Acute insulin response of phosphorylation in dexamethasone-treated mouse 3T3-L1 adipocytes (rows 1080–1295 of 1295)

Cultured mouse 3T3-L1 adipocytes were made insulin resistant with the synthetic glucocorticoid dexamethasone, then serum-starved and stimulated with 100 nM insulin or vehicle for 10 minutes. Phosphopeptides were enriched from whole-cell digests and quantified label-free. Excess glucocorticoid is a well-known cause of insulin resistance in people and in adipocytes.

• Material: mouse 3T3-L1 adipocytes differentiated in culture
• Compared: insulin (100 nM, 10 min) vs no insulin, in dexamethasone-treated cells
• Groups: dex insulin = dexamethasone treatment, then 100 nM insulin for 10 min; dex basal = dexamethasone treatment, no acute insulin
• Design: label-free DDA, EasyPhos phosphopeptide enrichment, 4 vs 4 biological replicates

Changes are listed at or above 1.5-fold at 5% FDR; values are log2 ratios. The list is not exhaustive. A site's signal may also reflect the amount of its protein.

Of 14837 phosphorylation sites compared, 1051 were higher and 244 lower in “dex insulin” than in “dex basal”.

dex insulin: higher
• Arid1a S1605 [A2BH40] — +1.1, 4/4 agree
• Prrc2a S1217 [Q7TSC1] — +1.1, 4/4 agree
• Anapc1 S688 [P53995] — +1.1, 4/4 agree
• Zc3hc1 S343 [Q80YV2] — +1.1, 4/4 agree
• Snta1 S195 [Q61234] — +1.1, 4/4 agree
• Twf1 S143 [Q91YR1] — +1.1, 4/4 agree
• Pwwp2b S210 [E9Q9M8] — +1.1, 4/4 agree
• Zc3hav1 S273 [Q3UPF5] — +1.1, 4/4 agree
• Zc3hc1 S394 [Q80YV2] — +1.1, 4/4 agree
• Bbx S242 [Q8VBW5] — +1.1, 4/4 agree
• Dis3 T947 [Q9CSH3] — +1.1, 4/4 agree
• Rbm33 S1032 [Q9CXK9] — +1.1, 4/4 agree
• Cbx5 S93 [Q61686] — +1.1, 4/4 agree
• Hs1bp3 S3 [Q3TC93] — +1.1, 4/4 agree
• Adam17 T735 [Q9Z0F8] — +1.1, 4/4 agree
• Nadk S46 [P58058] — +1.1, 4/4 agree
• Ahctf1 S1218 [Q8CJF7] — +1.1, 4/4 agree
• Flcn S62 [Q8QZS3] — +1.1, 4/4 agree
• Braf S135 [P28028] — +1.1, 4/4 agree
• Tln1 S425 [P26039] — +1.1, 4/4 agree
• Znf318 S557 [Q99PP2] — +1.1, 4/4 agree
• Mphosph8 S379 [Q3TYA6] — +1.1, 4/4 agree
• Ube3b S420 [Q9ES34] — +1.1, 4/4 agree
• Bltp3b S414 [A2RSJ4] — +1.0, 4/4 agree
• Tead3 S148 [P70210] — +1.0, 4/4 agree
• Wdr33 S1273 [Q8K4P0] — +1.0, 4/4 agree
• Ripor1 S770 [Q68FE6] — +1.0, 3/3 agree
• Phf2 S701 [Q9WTU0] — +1.0, 4/4 agree
• Xrn2 S487 [Q9DBR1] — +1.0, 4/4 agree
• Prrc2a S1002 [Q7TSC1] — +1.0, 4/4 agree
• Bltp3b S418 [A2RSJ4] — +1.0, 4/4 agree
• Lgalsl S25 [Q8VED9] — +1.0, 4/4 agree
• Snapin S133 [Q9Z266] — +1.0, 4/4 agree
• Alkbh3 S28 [Q8K1E6] — +1.0, 4/4 agree
• Zc3hav1 S344 [Q3UPF5] — +1.0, 3/3 agree
• Slc30a6 S382 [Q8BJM5] — +1.0, 4/4 agree
• Ppp1r35 S85 [Q9D8C8] — +1.0, 4/4 agree
• Nbea S2405 [Q9EPN1] — +1.0, 4/4 agree
• C2cd2l T624 [Q80X80] — +1.0, 4/4 agree
• Nelfa S233 [Q8BG30] — +1.0, 3/3 agree
• Carhsp1 S53 [Q9CR86] — +1.0, 4/4 agree
• Bcl9 S104 [Q9D219] — +1.0, 4/4 agree
• Stk3 S391 [Q9JI10] — +1.0, 4/4 agree
• Nr2c2 S219 [P49117] — +1.0, 4/4 agree
• Rtkn S106 [Q8C6B2] — +1.0, 4/4 agree
• Prkag2 S87 [Q91WG5] — +1.0, 4/4 agree
• Arfgap3 S331 [Q9D8S3] — +1.0, 4/4 agree
• Fam8a1 S45 [Q3URQ4] — +1.0, 4/4 agree
• Irs2 S520 [P81122] — +1.0, 4/4 agree
• Phf2 S893 [Q9WTU0] — +1.0, 4/4 agree
• Dab2 S401 [P98078] — +1.0, 4/4 agree
• Rxra S22 [P28700] — +1.0, 4/4 agree
• Bltp1 S1355 [A2AAE1] — +1.0, 4/4 agree
• Eif4g1 S352 [Q6NZJ6] — +1.0, 4/4 agree
• Slc12a7 S50 [Q9WVL3] — +1.0, 4/4 agree
• Stim1 S575 [P70302] — +1.0, 4/4 agree
• Rbm33 S1002 [Q9CXK9] — +1.0, 4/4 agree
• Nisch S548 [Q80TM9] — +0.9, 4/4 agree
• Pbrm1 S39 [Q8BSQ9] — +0.9, 4/4 agree
• Mia2 S1271 [Q91ZV0] — +0.9, 4/4 agree
• Cog5 S166 [Q8C0L8] — +0.9, 3/3 agree
• Tns1 S1126 [E9Q0S6] — +0.9, 4/4 agree
• Crybg1 S489 [A0A0G2JG52] — +0.9, 4/4 agree
• Anks1a S903 [P59672] — +0.9, 4/4 agree
• Dlc1 S86 [Q9R0Z9] — +0.9, 4/4 agree
• Ube4b S31 [Q9ES00] — +0.9, 4/4 agree
• Raph1 S899 [F2Z3U3] — +0.9, 4/4 agree
• Srrm2 S2335 [Q8BTI8] — +0.9, 4/4 agree
• Kmt2d S2299 [Q6PDK2] — +0.9, 4/4 agree
• Senp7 S12 [Q8BUH8] — +0.9, 4/4 agree
• Lpin1 S261 [Q91ZP3] — +0.9, 4/4 agree
• Rps6kb2 S417 [Q9Z1M4] — +0.9, 4/4 agree
• Phf2 Y898 [Q9WTU0] — +0.9, 4/4 agree
• Bcl9l S1475 [Q67FY2] — +0.9, 4/4 agree
• Nfx1 S81 [B1AY10] — +0.9, 4/4 agree
• Cic S225 [Q924A2] — +0.9, 4/4 agree
• Map4k4 S646 [P97820] — +0.9, 4/4 agree
• Zfp395 S444 [E9Q5N9] — +0.9, 4/4 agree
• Arhgef7 S673 [Q9ES28] — +0.9, 4/4 agree
• Zfhx4 S2706 [Q9JJN2] — +0.9, 4/4 agree
• Insr S1337 [P15208] — +0.9, 4/4 agree
• Rgcc S97 [Q9DBX1] — +0.9, 4/4 agree
• Mff S131 [Q6PCP5] — +0.9, 4/4 agree
• Prrc2a S1145 [Q7TSC1] — +0.9, 4/4 agree
• Tfeb S108 [Q9R210] — +0.9, 4/4 agree
• Zyx S272 [Q62523] — +0.9, 4/4 agree
• Eps15l1 S695 [Q60902] — +0.9, 4/4 agree
• Myo10 S967 [F8VQB6] — +0.9, 4/4 agree
• Irs2 S573 [P81122] — +0.9, 4/4 agree
• Phf3 S660 [B2RQG2] — +0.9, 4/4 agree
• Phldb1 S431 [Q6PDH0] — +0.9, 4/4 agree
• Ncor1 S2348 [Q60974] — +0.9, 4/4 agree
• Ptk2 S910 [P34152] — +0.9, 4/4 agree
• Slc25a46 Y64 [Q9CQS4] — +0.9, 4/4 agree
• Rab11fip5 S296 [Q8R361] — +0.9, 4/4 agree
• Usp15 S229 [Q8R5H1] — +0.9, 4/4 agree
• Mocs2 S23 [Q9Z223] — +0.9, 4/4 agree
• Dock7 S180 [Q8R1A4] — +0.8, 4/4 agree
• Serbp1 S234 [Q9CY58] — +0.8, 4/4 agree
• Peak1 Y632 [Q69Z38] — +0.8, 4/4 agree
• Spen S1283 [Q62504] — +0.8, 4/4 agree
• Rif1 S1565 [Q6PR54] — +0.8, 4/4 agree
• Glyr1 S130 [Q922P9] — +0.8, 4/4 agree
• Pcnp T139 [Q6P8I4] — +0.8, 4/4 agree
• Rai14 S914 [Q9EP71] — +0.8, 4/4 agree
• Bcl9l S121 [Q67FY2] — +0.8, 4/4 agree
• Mbd3 S85 [Q9Z2D8] — +0.8, 4/4 agree
• Tnip1 S279 [Q9WUU8] — +0.8, 4/4 agree
• Irs1 S3 [P35569] — +0.8, 4/4 agree
• Zfr S1054 [O88532] — +0.8, 4/4 agree
• Tnks1bp1 S568 [P58871] — +0.8, 4/4 agree
• Ogfr S403 [Q99PG2] — +0.8, 4/4 agree
• Zmynd8 S553 [A2A484] — +0.8, 4/4 agree
• Tut4 S176 [B2RX14] — +0.8, 4/4 agree
• Cdc23 T570 [Q8BGZ4] — +0.8, 4/4 agree
• Bcas3 S871 [Q8CCN5] — +0.8, 3/3 agree
• Setd2 S753 [E9Q5F9] — +0.8, 4/4 agree
• Ndrg1 T375 [Q62433] — +0.8, 4/4 agree
• Phc3 S840 [Q8CHP6] — +0.8, 4/4 agree
• Irs2 S1138 [P81122] — +0.8, 4/4 agree
• Mdm2 S161 [P23804] — +0.8, 4/4 agree
• Abi1 S231 [Q8CBW3] — +0.8, 4/4 agree
• Lrrc47 S430 [Q505F5] — +0.8, 4/4 agree
• Sec31a S801 [Q3UPL0] — +0.8, 4/4 agree
• Wdr62 S1234 [Q3U3T8] — +0.8, 4/4 agree
• Prr5 S372 [Q812A5] — +0.8, 4/4 agree
• Znf521 S605 [Q6KAS7] — +0.8, 4/4 agree
• Tjp1 S1614 [P39447] — +0.8, 4/4 agree
• Prrc2c S102 [Q3TLH4] — +0.8, 4/4 agree
• Trim47 S591 [Q8C0E3] — +0.8, 4/4 agree
• Gphn T266 [Q8BUV3] — +0.8, 4/4 agree
• Rbms2 S33 [Q8VC70] — +0.8, 4/4 agree
• Ripk1 S415 [Q60855] — +0.8, 4/4 agree
• Eif4g1 S1231 [Q6NZJ6] — +0.8, 4/4 agree
• Nup98 S1027 [Q6PFD9] — +0.8, 4/4 agree
• Dock5 S1832 [B2RY04] — +0.7, 4/4 agree
• Hgsnat S238 [Q3UDW8] — +0.7, 4/4 agree
• Mapk14 Y182 [P47811] — +0.7, 4/4 agree
• Numa1 S1739 [E9Q7G0] — +0.7, 4/4 agree
• Ahnak T4950 [E9Q616] — +0.7, 4/4 agree
• Ice1 S676 [E9Q286] — +0.7, 4/4 agree
• Slc46a1 S458 [Q6PEM8] — +0.7, 4/4 agree
• Acin1 S208 [Q9JIX8] — +0.7, 4/4 agree
• Znf521 S608 [Q6KAS7] — +0.7, 4/4 agree
• Sash1 S94 [P59808] — +0.7, 4/4 agree
• Nup153 S335 [E9Q3G8] — +0.7, 4/4 agree
• Pdzd8 S515 [B9EJ80] — +0.7, 4/4 agree
• Rps6ka3 S715 [P18654] — +0.7, 4/4 agree
• Tns2 Y483 [Q8CGB6] — +0.7, 4/4 agree
• Isyna1 S524 [Q9JHU9] — +0.7, 4/4 agree
• Efhd2 S74 [Q9D8Y0] — +0.7, 4/4 agree
• Otud4 S1000 [B2RRE7] — +0.7, 4/4 agree
• Gphn T198 [Q8BUV3] — +0.7, 4/4 agree
• Uvrag S497 [Q8K245] — +0.7, 4/4 agree
• Phf2 S899 [Q9WTU0] — +0.7, 3/3 agree
• Rfc1 S155 [P35601] — +0.7, 4/4 agree
• Nup188 S1719 [Q6ZQH8] — +0.7, 4/4 agree
• Stx7 S129 [O70439] — +0.7, 4/4 agree
• Ahctf1 S1507 [Q8CJF7] — +0.7, 4/4 agree
• Edc3 S131 [Q8K2D3] — +0.7, 4/4 agree
• E2f4 T14 [Q8R0K9] — +0.7, 4/4 agree
• Unk S385 [Q8BL48] — +0.7, 4/4 agree
• Ric8a S501 [Q3TIR3] — +0.7, 4/4 agree
• Pkn2 S582 [Q8BWW9] — +0.7, 4/4 agree
• Arhgef17 S486 [Q80U35] — +0.7, 4/4 agree
• Sorbs3 S412 [Q9R1Z8] — +0.7, 4/4 agree
• Sipa1l1 S1547 [Q8C0T5] — +0.7, 4/4 agree
• Atg2b S496 [Q80XK6] — +0.7, 4/4 agree
• Irf2bpl S641 [Q8K3X4] — +0.7, 4/4 agree
• Spag9 S730 [Q58A65] — +0.7, 4/4 agree
• Arid1b S1567 [E9Q4N7] — +0.7, 4/4 agree
• Zfyve16 S310 [Q80U44] — +0.7, 4/4 agree
• Tnks1bp1 S1657 [P58871] — +0.7, 4/4 agree
• Cast S324 [P51125] — +0.7, 4/4 agree
• Camsap1 S1133 [A2AHC3] — +0.7, 4/4 agree
• Ahnak S4740 [E9Q616] — +0.7, 4/4 agree
• Rbm14 S618 [Q8C2Q3] — +0.7, 4/4 agree
• Cnot4 S432 [Q8BT14] — +0.7, 4/4 agree
• Supt6h S91 [Q62383] — +0.7, 4/4 agree
• Mcm2 S21 [P97310] — +0.7, 4/4 agree
• Rps6ka1 S352 [P18653] — +0.7, 4/4 agree
• Afap1 S549 [Q80YS6] — +0.7, 4/4 agree
• Lpin1 T249 [Q91ZP3] — +0.7, 4/4 agree
• Ccdc6 S237 [D3YZP9] — +0.7, 4/4 agree
• Svil S227 [Q8K4L3] — +0.6, 4/4 agree
• Atxn2l S109 [Q7TQH0] — +0.6, 4/4 agree
• Raver1 T469 [Q9CW46] — +0.6, 4/4 agree
• Pdzd8 S968 [B9EJ80] — +0.6, 4/4 agree
• Pdzd8 S973 [B9EJ80] — +0.6, 4/4 agree
• Fchsd2 S644 [Q3USJ8] — +0.6, 4/4 agree
• Wipf2 S235 [Q6PEV3] — +0.6, 4/4 agree
• Dock7 S888 [Q8R1A4] — +0.6, 4/4 agree
• Wnk1 S1973 [P83741] — +0.6, 4/4 agree
• Nup107 S11 [Q8BH74] — +0.6, 4/4 agree
• Rai1 S1332 [Q61818] — +0.6, 4/4 agree
• Rnf214 S500 [Q8BFU3] — +0.6, 4/4 agree
• Prrc2a S764 [Q7TSC1] — +0.6, 4/4 agree
• Pcf11 S1518 [G3X9Z4] — +0.6, 4/4 agree
• Cobll1 S384 [Q3UMF0] — +0.6, 4/4 agree
• Tfeb S113 [Q9R210] — +0.6, 4/4 agree
• Dync1i2 T154 [O88487] — +0.6, 4/4 agree
• Trappc9 S953 [Q3U0M1] — +0.6, 4/4 agree
• Znf768 S210 [Q8R0T2] — +0.6, 4/4 agree
• Phf20l1 S368 [Q8CCJ9] — +0.6, 4/4 agree
• Limch1 S757 [Q3UH68] — +0.6, 4/4 agree
• Msh6 S14 [P54276] — +0.6, 4/4 agree
• Ssbp2 S328 [Q9CYZ8] — +0.6, 4/4 agree
• Zkscan3 S223 [Q91VW9] — +0.6, 4/4 agree
• Mast4 S2517 [Q811L6] — +0.6, 4/4 agree
• Cep170b S1341 [Q80U49] — +0.6, 4/4 agree
• Rreb1 S161 [Q3UH06] — +0.6, 4/4 agree
• Irf2bpl S69 [Q8K3X4] — +0.6, 4/4 agree
• Bcl9l S21 and/or S25 [Q67FY2] — +0.6, 4/4 agree
• Cobll1 S666 [Q3UMF0] — +0.6, 4/4 agree
• Dlc1 S406 [Q9R0Z9] — +0.6, 4/4 agree
• Cep170b S1186 [Q80U49] — +0.6, 4/4 agree